**slc12a5a Solute carrier family 12 member 5a in Danio rerio [X1WED4]**

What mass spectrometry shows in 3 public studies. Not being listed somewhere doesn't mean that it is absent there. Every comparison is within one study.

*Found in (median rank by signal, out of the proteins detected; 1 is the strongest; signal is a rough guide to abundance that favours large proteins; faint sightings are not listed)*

larva — no. 980 of 6000 (1 study)
tectum and habenula — no. 370 of 720 (1 study)
eye — no. 1900 of 2700 (1 study)

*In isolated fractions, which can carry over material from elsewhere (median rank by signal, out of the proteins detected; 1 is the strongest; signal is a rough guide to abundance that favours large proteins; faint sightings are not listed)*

retina photoreceptors, outer segments — no. 94 of 1000 (1 study)